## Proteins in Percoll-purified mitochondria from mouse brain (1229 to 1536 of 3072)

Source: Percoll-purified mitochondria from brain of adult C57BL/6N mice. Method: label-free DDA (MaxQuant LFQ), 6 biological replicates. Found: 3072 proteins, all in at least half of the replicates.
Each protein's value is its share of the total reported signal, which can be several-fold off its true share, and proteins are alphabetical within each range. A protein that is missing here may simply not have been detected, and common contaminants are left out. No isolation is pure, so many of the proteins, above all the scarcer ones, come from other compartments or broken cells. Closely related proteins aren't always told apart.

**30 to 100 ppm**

| symbol | name | known location |
| --- | --- | --- |
| Aars2 | Alanine--tRNA ligase, mitochondrial | mitochondrion |
| Abcb10 | ATP-binding cassette sub-family B member 10, mitochondrial | mitochondrion |
| Abhd12 | Lysophosphatidylserine lipase ABHD12 | endoplasmic reticulum and mitochondrion |
| Abhd16a | Phosphatidylserine lipase ABHD16A | membrane |
| Acaa1a | 3-ketoacyl-CoA thiolase A, peroxisomal | peroxisome |
| Acad10 | Acyl-CoA dehydrogenase family member 10 |  |
| Actn2 | Alpha-actinin-2 | cytoplasm and myofibril |
| Acyp1 | Acylphosphatase-1 |  |
| Acyp2 | Acylphosphatase-2 |  |
| Adck1 | AarF domain-containing protein kinase 1 | mitochondrion |
| Adcy9 | Adenylate cyclase type 9 | cell membrane |
| Adgrl1 | Adhesion G protein-coupled receptor L1 | cell membrane and cell projection |
| Ado | 2-aminoethanethiol dioxygenase |  |
| Afdn | Afadin | cell junction and adherens junction |
| Agap2 | Arf-GAP with GTPase, ANK repeat and PH domain-containing protein 2 | cytoplasm and nucleus |
| Ahcyl2 | Putative adenosylhomocysteinase 3 | cytoplasm and microsome |
| Amt | Aminomethyltransferase, mitochondrial | mitochondrion |
| Ap1m1 | AP-1 complex subunit mu-1 | Golgi and cytoplasmic vesicle |
| Ap3m2 | AP-3 complex subunit mu-2 | Golgi and cytoplasmic vesicle membrane |
| App | Amyloid-beta precursor protein | cell membrane and membrane |
| Aqp4 | Aquaporin-4 | cell membrane and basolateral cell membrane |
| Arhgef7 | Rho guanine nucleotide exchange factor 7 | cell junction and focal adhesion |
| Atcay | Caytaxin | cell projection and axon |
| Atp6ap1 | V-type proton ATPase subunit S1 | endoplasmic reticulum and cytoplasmic vesicle |
| Bcat2 | Branched-chain-amino-acid aminotransferase, mitochondrial | mitochondrion |
| Bckdk | Branched-chain alpha-ketoacid dehydrogenase kinase | mitochondrion |
| Bltp3b | Bridge-like lipid transfer protein family member 3B | cytoplasm and cytosol |
| Blvra | Biliverdin reductase A | cytoplasm and cytosol |
| Bola1 | BolA-like protein 1 | mitochondrion |
| Cab39 | Calcium-binding protein 39 | cytoplasm |
| Cacna2d2 | Voltage-dependent calcium channel subunit alpha-2/delta-2 | membrane |
| Cacybp | Calcyclin-binding protein | nucleus and cytoplasm |
| Camk1d | Calcium/calmodulin-dependent protein kinase type 1D | cytoplasm and nucleus |
| Camk4 | Calcium/calmodulin-dependent protein kinase type IV | cytoplasm and nucleus |
| Ccdc127 | Coiled-coil domain-containing protein 127 |  |
| Ccdc90b | Coiled-coil domain-containing protein 90B, mitochondrial | mitochondrion |
| Cdc42bpb | Serine/threonine-protein kinase MRCK beta | cytoplasm and cell membrane |
| Cep170 | Centrosomal protein of 170 kDa | cytoplasm and cytoskeleton |
| Chl1 | Neural cell adhesion molecule L1-like protein | cell membrane and secreted |
| Chordc1 | Cysteine and histidine-rich domain-containing protein 1 |  |
| Chp1 | Calcineurin B homologous protein 1 | nucleus and cytoplasm |
| Clasp1 | CLIP-associating protein 1 | cytoplasm and cytoskeleton |
| Clint1 | Clathrin interactor 1 | cytoplasm and perinuclear region |
| Clu | Clusterin | secreted and nucleus |
| Cntfr | Ciliary neurotrophic factor receptor subunit alpha | cell membrane |
| Cntn2 | Contactin-2 | cell membrane |
| Coasy | Bifunctional coenzyme A synthase | cytoplasm and mitochondrion |
| Coro2b | Coronin-2B | cytoplasm and cytoskeleton |
| Cox20 | Cytochrome c oxidase assembly protein COX20, mitochondrial | mitochondrion |
| Crk | Adapter molecule crk | cytoplasm and cell membrane |
| Cttnbp2 | Cortactin-binding protein 2 | cytoplasm and cell cortex |
| D430041D05Rik | RIKEN cDNA D430041D05 gene |  |
| Dars2 | Aspartate--tRNA ligase, mitochondrial | mitochondrion |
| Dctn3 | Dynactin subunit 3 | cytoplasm and cytoskeleton |
| Dlgap1 | Disks large-associated protein 1 | cell membrane and postsynaptic density |
| Dlgap4 | Disks large-associated protein 4 | membrane |
| Dpp3 | Dipeptidyl peptidase 3 | cytoplasm and cytosol |
| Dtd1 | D-aminoacyl-tRNA deacylase 1 | nucleus and cytoplasm |
| Dusp3 | Dual specificity protein phosphatase 3 | nucleus and cytoplasm |
| Dync1i1 | Cytoplasmic dynein 1 intermediate chain 1 | cytoplasm and chromosome |
| Dync1i2 | Cytoplasmic dynein 1 intermediate chain 2 | cytoplasm and cytoskeleton |
| Dynlrb1 | Dynein light chain roadblock-type 1 | cytoplasm and cytoskeleton |
| Eef1g | Elongation factor 1-gamma |  |
| Efr3b | Protein EFR3 homolog B | cell membrane and cytoplasm |
| Ehd1 | EH domain-containing protein 1 | recycling endosome membrane and early endosome membrane |
| Eloc | Elongin-C | nucleus |
| Endog | Endonuclease G, mitochondrial | mitochondrion |
| Erc1 | ELKS/Rab6-interacting/CAST family member 1 | cytoplasm and cytoskeleton |
| Erp44 | Endoplasmic reticulum resident protein 44 | endoplasmic reticulum |
| Esd | S-formylglutathione hydrolase | cytoplasm and cytoplasmic vesicle |
| Faf2 | FAS-associated factor 2 | cytoplasm and lipid droplet |
| Fbxo2 | F-box only protein 2 | cytoplasm and microsome membrane |
| Fdps | Farnesyl pyrophosphate synthase | cytoplasm |
| Fhit | Bis(5'-adenosyl)-triphosphatase | cytoplasm and nucleus |
| Fhl1 | Four and a half LIM domains protein 1 | cytoplasm and nucleus |
| Flad1 | FAD synthase | cytoplasm |
| Fnbp1 | Formin-binding protein 1 | cytoplasm and cytoskeleton |
| Fxn | Frataxin, mitochondrial | mitochondrion and cytoplasm |
| Gabarapl2 | Gamma-aminobutyric acid receptor-associated protein-like 2 | cytoplasmic vesicle and autophagosome |
| Gabrb2 | Gamma-aminobutyric acid receptor subunit beta-2 | postsynaptic cell membrane and cell membrane |
| Gadd45gip1 | Large ribosomal subunit protein mL64 | mitochondrion and nucleus |
| Gas7 | Growth arrest-specific protein 7 | cytoplasm |
| Gatb | Glutamyl-tRNA(Gln) amidotransferase subunit B, mitochondrial | mitochondrion |
| Gfm2 | Ribosome-releasing factor 2, mitochondrial | mitochondrion |
| Ghitm | Growth hormone-inducible transmembrane protein | mitochondrion |
| Glrx3 | Glutaredoxin-3 | cytoplasm and cytosol |
| Gna11 | Guanine nucleotide-binding protein subunit alpha-11 | cell membrane and cytoplasm |
| Gnl1 | Guanine nucleotide-binding protein-like 1 |  |
| Gpc1 | Glypican-1 | cell membrane and endosome |
| Grid2 | Glutamate receptor ionotropic, delta-2 | postsynaptic cell membrane |
| Gripap1 | GRIP1 associated protein 1 |  |
| Grm2 | Metabotropic glutamate receptor 2 | cell membrane and synapse |
| Gsk3b | Glycogen synthase kinase-3 beta | cytoplasm and nucleus |
| Gsn | Gelsolin | cytoplasm and cytoskeleton |
| Gspt1 | Eukaryotic peptide chain release factor GTP-binding subunit ERF3A |  |
| Gsta4 | Glutathione S-transferase A4 | cytoplasm |
| Gstm5 | Glutathione S-transferase Mu 5 | cytoplasm |
| Gsto1 | Glutathione S-transferase omega-1 | cytoplasm and cytosol |
| Guk1 | Guanylate kinase | photoreceptor inner segment and cytoplasm |
| Hars2 | Histidine--tRNA ligase, mitochondrial | mitochondrion |
| Hax1 | HCLS1-associated protein X-1 | mitochondrion and endoplasmic reticulum |
| Hdhd3 | Haloacid dehalogenase-like hydrolase domain-containing protein 3 |  |
| Hdhd5 | Haloacid dehalogenase-like hydrolase domain-containing 5 |  |
| Hgs | Hepatocyte growth factor-regulated tyrosine kinase substrate | cytoplasm and early endosome membrane |
| Hint3 | Adenosine 5'-monophosphoramidase HINT3 | cytoplasm and nucleus |
| Hip1r | Huntingtin-interacting protein 1-related protein | cytoplasm and perinuclear region |
| Hmox2 | Heme oxygenase 2 | microsome membrane and endoplasmic reticulum |
| Hpcal1 | Hippocalcin-like protein 1 | membrane |
| Hsbp1 | Heat shock factor-binding protein 1 | nucleus |
| Hscb | Iron-sulfur cluster co-chaperone protein HscB | cytoplasm and mitochondrion |
| Hsd17b12 | Very-long-chain 3-oxoacyl-CoA reductase | endoplasmic reticulum |
| Htt | Huntingtin | cytoplasm and nucleus |
| Hycc2 | Hyccin 2 | cytoplasm and cytosol |
| Inpp4a | Inositol polyphosphate-4-phosphatase type I A | early endosome membrane and recycling endosome membrane |
| Inpp5a | Inositol polyphosphate-5-phosphatase A | cell membrane and cell projection |
| Kars1 | Lysine--tRNA ligase | cytoplasm and cytosol |
| Kcnj10 | ATP-sensitive inward rectifier potassium channel 10 | membrane and basolateral cell membrane |
| Kctd12 | BTB/POZ domain-containing protein KCTD12 | presynaptic cell membrane and postsynaptic cell membrane |
| Lamp1 | Lysosome-associated membrane glycoprotein 1 | lysosome and endosome membrane |
| Lamp5 | Lysosome-associated membrane glycoprotein 5 | cytoplasmic vesicle membrane and cell membrane |
| Lrpap1 | Alpha-2-macroglobulin receptor-associated protein | rough endoplasmic reticulum lumen and endoplasmic reticulum |
| Lrrc59 | Leucine-rich repeat-containing protein 59 | microsome membrane and endoplasmic reticulum |
| Lxn | Latexin | cytoplasm |
| Lypla2 | Acyl-protein thioesterase 2 | cytoplasm |
| Lyrm7 | Complex III assembly factor LYRM7 | mitochondrion |
| Map2k4 | Dual specificity mitogen-activated protein kinase kinase 4 | cytoplasm and nucleus |
| Mapk3 | Mitogen-activated protein kinase 3 | cytoplasm and nucleus |
| Mapk8ip3 | C-Jun-amino-terminal kinase-interacting protein 3 | cytoplasm and Golgi |
| Mapre1 | Microtubule-associated protein RP/EB family member 1 | cytoplasm and cytoskeleton |
| Mark1 | Serine/threonine-protein kinase MARK1 | cell membrane and cytoplasm |
| Mcat | Malonyl-CoA-acyl carrier protein transacylase, mitochondrial | mitochondrion |
| Mipep | Mitochondrial intermediate peptidase | mitochondrion |
| Mrpl10 | Large ribosomal subunit protein uL10m | mitochondrion |
| Mrpl11 | Large ribosomal subunit protein uL11m | mitochondrion |
| Mrpl13 | Large ribosomal subunit protein uL13m | mitochondrion |
| Mrpl15 | Large ribosomal subunit protein uL15m | mitochondrion |
| Mrpl2 | Large ribosomal subunit protein uL2m | mitochondrion |
| Mrpl30 | Large ribosomal subunit protein uL30m | mitochondrion |
| Mrpl39 | Large ribosomal subunit protein mL39 | mitochondrion |
| Mrpl44 | Large ribosomal subunit protein mL44 | mitochondrion |
| Mrpl45 | Large ribosomal subunit protein mL45 | mitochondrion |
| Mrpl46 | Large ribosomal subunit protein mL46 | mitochondrion |
| Mrpl47 | Large ribosomal subunit protein uL29m | mitochondrion |
| Mrpl53 | Large ribosomal subunit protein mL53 | mitochondrion |
| Mrps15 | Small ribosomal subunit protein uS15m | mitochondrion |
| Mrps23 | Small ribosomal subunit protein mS23 | mitochondrion |
| Mrps26 | Small ribosomal subunit protein mS26 | mitochondrion |
| Mrps28 | Small ribosomal subunit protein bS1m | mitochondrion |
| Mrps30 | Large ribosomal subunit protein mL65 | mitochondrion |
| Mrps31 | Small ribosomal subunit protein mS31 | mitochondrion |
| Mrps35 | Small ribosomal subunit protein mS35 | mitochondrion |
| Mrps5 | Small ribosomal subunit protein uS5m | mitochondrion |
| Mrps6 | Small ribosomal subunit protein bS6m | mitochondrion |
| Mrs2 | Magnesium transporter MRS2 homolog, mitochondrial | mitochondrion |
| Msra | Mitochondrial peptide methionine sulfoxide reductase | mitochondrion and cytoplasm |
| Mt3 | Metallothionein-3 |  |
| Mtdh | Protein LYRIC | endoplasmic reticulum and nucleus |
| Mtres1 | Mitochondrial transcription rescue factor 1 | mitochondrion |
| Mtx3 | Metaxin |  |
| Myh14 | Myosin-14 |  |
| Nap1l1 | Nucleosome assembly protein 1-like 1 | nucleus and cytoplasm |
| Nbea | Neurobeachin | membrane and endomembrane system |
| Nceh1 | Neutral cholesterol ester hydrolase 1 | cell membrane and microsome |
| Nckipsd | NCK-interacting protein with SH3 domain | nucleus |
| Ncs1 | Neuronal calcium sensor 1 | Golgi and postsynaptic density |
| Ndrg3 | Protein NDRG3 |  |
| Ndufaf5 | Arginine-hydroxylase NDUFAF5, mitochondrial | mitochondrion |
| Ndufaf7 | Protein arginine methyltransferase NDUFAF7, mitochondrial | mitochondrion |
| Necab2 | N-terminal EF-hand calcium-binding protein 2 | cytoplasm and cell projection |
| Nedd8 | Ubiquitin-like protein NEDD8 | nucleus |
| Nefh | Neurofilament heavy polypeptide | cytoplasm and cytoskeleton |
| Nif3l1 | NIF3-like protein 1 | cytoplasm and nucleus |
| Nipsnap3b | Protein NipSnap homolog 3B | cytoplasm and cytosol |
| Nit1 | Deaminated glutathione amidase | mitochondrion and cytoplasm |
| Nlgn2 | Neuroligin-2 | cell membrane and postsynaptic cell membrane |
| Nlrx1 | NLR family member X1 | mitochondrion |
| Nomo1 | BOS complex subunit NOMO1 | endoplasmic reticulum |
| Nt5m | 5'(3')-deoxyribonucleotidase, mitochondrial | mitochondrion |
| Ntrk2 | BDNF/NT-3 growth factors receptor | cell membrane and endosome membrane |
| Nudt9 | ADP-ribose pyrophosphatase, mitochondrial | mitochondrion |
| Olfm1 | Noelin | secreted and synapse |
| Oxa1l | Mitochondrial inner membrane protein OXA1L | mitochondrion |
| P33monox | Putative monooxygenase p33MONOX | cytoplasm |
| Paics | Bifunctional phosphoribosylaminoimidazole carboxylase/phosphoribosylaminoimidazole succinocarboxamide synthetase |  |
| Pcbd2 | Pterin-4-alpha-carbinolamine dehydratase 2 |  |
| Pdcd5 | Programmed cell death protein 5 |  |
| Pde1b | Dual specificity calcium/calmodulin-dependent 3',5'-cyclic nucleotide phosphodiesterase 1B | cytoplasm and cytosol |
| Pex5l | PEX5-related protein | cytoplasm and membrane |
| Pgm2l1 | Glucose 1,6-bisphosphate synthase | cytoplasm and cytosol |
| Pgs1 | CDP-diacylglycerol--glycerol-3-phosphate 3-phosphatidyltransferase, mitochondrial | mitochondrion |
| Phactr1 | Phosphatase and actin regulator 1 | cytoplasm and synapse |
| Phpt1 | 14 kDa phosphohistidine phosphatase | cytoplasm |
| Picalm | Phosphatidylinositol-binding clathrin assembly protein | cell membrane and membrane |
| Pip4k2b | Phosphatidylinositol 5-phosphate 4-kinase type-2 beta | endoplasmic reticulum and cell membrane |
| Pip4k2c | Phosphatidylinositol 5-phosphate 4-kinase type-2 gamma | endoplasmic reticulum and cytoplasm |
| Pitpnm1 | Membrane-associated phosphatidylinositol transfer protein 1 | cytoplasm and Golgi |
| Pkp4 | Plakophilin-4 | cell junction and desmosome |
| Pld3 | 5'-3' exonuclease PLD3 | endoplasmic reticulum and lysosome |
| Plpp3 | Phospholipid phosphatase 3 | cell membrane and basolateral cell membrane |
| Plppr4 | Phospholipid phosphatase-related protein type 4 | postsynaptic density membrane |
| Pls3 | Plastin-3 | cytoplasm |
| Plxna1 | Plexin-A1 | cell membrane |
| Pnp | Purine nucleoside phosphorylase | cytoplasm |
| Ppfia2 | Liprin-alpha-2 | cytoplasm and cell surface |
| Ppme1 | Protein phosphatase methylesterase 1 |  |
| Ppox | Protoporphyrinogen oxidase | mitochondrion |
| Ppp2r5d | Serine/threonine-protein phosphatase 2A 56 kDa regulatory subunit |  |
| Prdx4 | Peroxiredoxin-4 | cytoplasm and endoplasmic reticulum |
| Prep | Prolyl endopeptidase | cytoplasm |
| Prkce | Protein kinase C epsilon type | cytoplasm and cytoskeleton |
| Prps1 | Ribose-phosphate pyrophosphokinase 1 |  |
| Prpsap2 | Phosphoribosyl pyrophosphate synthase-associated protein 2 |  |
| Psma6 | Proteasome subunit alpha type-6 | cytoplasm and nucleus |
| Psmb2 | Proteasome subunit beta type-2 | cytoplasm and nucleus |
| Psmb4 | Proteasome subunit beta type-4 | cytoplasm and nucleus |
| Psmb5 | Proteasome subunit beta type-5 | cytoplasm and nucleus |
| Psmc1 | 26S proteasome regulatory subunit 4 | cytoplasm and nucleus |
| Psmc2 | 26S proteasome regulatory subunit 7 | cytoplasm |
| Psmc3 | 26S proteasome regulatory subunit 6A | cytoplasm and nucleus |
| Psmc4 | 26S proteasome regulatory subunit 6B | cytoplasm and nucleus |
| Psmc5 | 26S proteasome regulatory subunit 8 | cytoplasm and nucleus |
| Psmc6 | 26S proteasome regulatory subunit 10B | cytoplasm and nucleus |
| Psmd1 | 26S proteasome non-ATPase regulatory subunit 1 |  |
| Psmd13 | 26S proteasome non-ATPase regulatory subunit 13 |  |
| Psmd4 | 26S proteasome non-ATPase regulatory subunit 4 |  |
| Psmd7 | 26S proteasome non-ATPase regulatory subunit 7 |  |
| Ptges3 | Prostaglandin E synthase 3 | cytoplasm |
| Ptk2b | Protein-tyrosine kinase 2-beta | cytoplasm and perinuclear region |
| Ptpmt1 | Phosphatidylglycerophosphatase and protein-tyrosine phosphatase 1 | mitochondrion |
| Ptprn | Receptor-type tyrosine-protein phosphatase-like N | membrane and cytoplasmic vesicle |
| Q8VE95 | UPF0598 protein C8orf82 homolog |  |
| Rab21 | Ras-related protein Rab-21 | endoplasmic reticulum and Golgi |
| Rab24 | Ras-related protein Rab-24 | cytoplasm and cytosol |
| Rab27b | Ras-related protein Rab-27B | membrane and late endosome |
| Rap1gap | Rap1 GTPase-activating protein 1 | Golgi |
| Rap1gap2 | Rap1 GTPase-activating protein 2 | cytoplasm |
| Rapgef2 | Rap guanine nucleotide exchange factor 2 | cytoplasm and perinuclear region |
| Rasa3 | Ras GTPase-activating protein 3 |  |
| Rexo2 | Oligoribonuclease, mitochondrial | mitochondrion and cytoplasm |
| Rheb | GTP-binding protein Rheb | endomembrane system and lysosome |
| Rmdn1 | Regulator of microtubule dynamics protein 1 | cytoplasm and cytoskeleton |
| Rnh1 | Ribonuclease inhibitor | cytoplasm and nucleus |
| Rnpep | Aminopeptidase B | secreted |
| Rpl10a | Large ribosomal subunit protein uL1 | cytoplasm |
| Rpl13 | Large ribosomal subunit protein eL13 | cytoplasm |
| Rpl17 | Large ribosomal subunit protein uL22 | cytoplasm |
| Rpl26 | Large ribosomal subunit protein uL24 | cytoplasm |
| Rpl3 | Large ribosomal subunit protein uL3 | nucleus and nucleolus |
| Rpl4 | Large ribosomal subunit protein uL4 | cytoplasm |
| Rpl6 | Large ribosomal subunit protein eL6 | cytoplasm and cytosol |
| Rpl7a | Large ribosomal subunit protein eL8 | cytoplasm |
| Rps19 | Small ribosomal subunit protein eS19 | cytoplasm and nucleus |
| Scamp3 | Secretory carrier-associated membrane protein 3 | membrane |
| Scn1b | Sodium channel regulatory subunit beta-1 | cell membrane and perikaryon |
| Scn2b | Sodium channel regulatory subunit beta-2 | cell membrane and cell projection |
| Sco2 | Protein SCO2 homolog, mitochondrial | mitochondrion |
| Sdhaf2 | Succinate dehydrogenase assembly factor 2, mitochondrial | mitochondrion |
| Sec22b | Vesicle-trafficking protein SEC22b | endoplasmic reticulum and Golgi |
| Serpinb6 | Serpin B6 | cytoplasm |
| Sh3gl3 | Endophilin-A3 | cytoplasm and early endosome membrane |
| Sh3glb1 | Endophilin-B1 | cytoplasm and Golgi |
| Sipa1l1 | Signal-induced proliferation-associated 1-like protein 1 | cytoplasm and cytoskeleton |
| Slc25a42 | Mitochondrial coenzyme A transporter SLC25A42 | mitochondrion |
| Slc25a46 | Mitochondrial outer membrane protein SLC25A46 | mitochondrion |
| Slc27a4 | Long-chain fatty acid transport protein 4 | endoplasmic reticulum |
| Slc7a14 | Solute carrier family 7 member 14 | lysosome |
| Slk | STE20-like serine/threonine-protein kinase | cytoplasm |
| Snx1 | Sorting nexin-1 | endosome membrane and Golgi |
| Snx12 | Sorting nexin-12 | membrane |
| Snx3 | Sorting nexin-3 | early endosome and cytoplasmic vesicle |
| Sparcl1 | SPARC-like protein 1 | secreted and extracellular space |
| Srr | Serine racemase |  |
| Sst | Somatostatin | secreted |
| Strap | Serine-threonine kinase receptor-associated protein | cytoplasm and nucleus |
| Strn | Striatin | cytoplasm and membrane |
| Stx7 | Syntaxin-7 | early endosome membrane |
| Stxbp5l | Syntaxin-binding protein 5-like | cytoplasm and cell membrane |
| Sugt1 | Protein SGT1 homolog | cytoplasm and nucleus |
| Synpr | Synaptoporin | cytoplasmic vesicle and secretory vesicle |
| Syt12 | Synaptotagmin-12 | cytoplasmic vesicle and secretory vesicle |
| Taldo1 | Transaldolase | nucleus and cytoplasm |
| Tbcb | Tubulin-folding cofactor B | cytoplasm and cytoskeleton |
| Tbrg4 | FAST kinase domain-containing protein 4 | mitochondrion |
| Tecpr1 | Tectonin beta-propeller repeat-containing protein 1 | cytoplasmic vesicle and autophagosome membrane |
| Tecr | Very-long-chain enoyl-CoA reductase | endoplasmic reticulum |
| Timm10b | Mitochondrial import inner membrane translocase subunit Tim10 B | mitochondrion |
| Tmem126a | Transmembrane protein 126A | mitochondrion |
| Tmem256 | Transmembrane protein 256 | membrane |
| Tpd52 | Tumor protein D52 |  |
| Tpd52l2 | Tumor protein D54 |  |
| Tpp2 | Tripeptidyl-peptidase 2 | cytoplasm and nucleus |
| Trio | Triple functional domain protein | cytoplasm and cell projection |
| Ttc7b | Tetratricopeptide repeat protein 7B | cytoplasm and cytosol |
| Ttyh1 | Protein tweety homolog 1 | cell membrane |
| Twf1 | Twinfilin-1 | cytoplasm and cytoskeleton |
| Ube2m | NEDD8-conjugating enzyme Ubc12 |  |
| Ube2o | (E3-independent) E2 ubiquitin-conjugating enzyme UBE2O | cytoplasm and nucleus |
| Ube2v1 | Ubiquitin-conjugating enzyme E2 variant 1 | nucleus |
| Uchl3/Uchl4 | Ubiquitin carboxyl-terminal hydrolase isozyme L3 | cytoplasm |
| Uggt1 | UDP-glucose:glycoprotein glucosyltransferase 1 | endoplasmic reticulum |
| Vcan | Versican core protein | secreted and extracellular space |
| Vps13c | Intermembrane lipid transfer protein VPS13C | mitochondrion and lipid droplet |
| Wars1 | Tryptophan--tRNA ligase, cytoplasmic | cytoplasm |
| Wars2 | Tryptophan--tRNA ligase, mitochondrial | mitochondrion |
| Wdr47 | WD repeat-containing protein 47 | cytoplasm and cytoskeleton |
| Yars1 | Tyrosine--tRNA ligase, cytoplasmic | cytoplasm and nucleus |
| Ykt6 | Synaptobrevin homolog YKT6 | cytoplasm and cytosol |
| Zc2hc1a | Zinc finger C2HC domain-containing protein 1A |  |